## A0A9L0R3Z9 ATP synthase-coupling factor 6, mitochondrial in Equus caballus

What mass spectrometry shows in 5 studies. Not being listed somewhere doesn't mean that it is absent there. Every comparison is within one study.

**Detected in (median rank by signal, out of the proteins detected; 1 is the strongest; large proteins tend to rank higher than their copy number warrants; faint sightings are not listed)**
right atrium  no. 240 of 3000 (1 study)
left ventricle  no. 240 of 2700 (1 study)
left atrium  no. 350 of 3100 (1 study)
deep digital flexor tendon  no. 760 of 3900 (1 study)
superficial digital flexor tendon  no. 1100 of 4600 (1 study)
common digital extensor tendon  no. 1200 of 3800 (1 study)
endometrium  no. 870 of 2000 (1 study)
articular cartilage  no. 1300 of 3000 (1 study)
myofibroblasts  no. 2200 of 3200 (1 study)

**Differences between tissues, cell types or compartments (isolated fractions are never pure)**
deep digital flexor tendon vs common digital extensor tendon [Equus caballus]: 1.6-fold higher (n=19)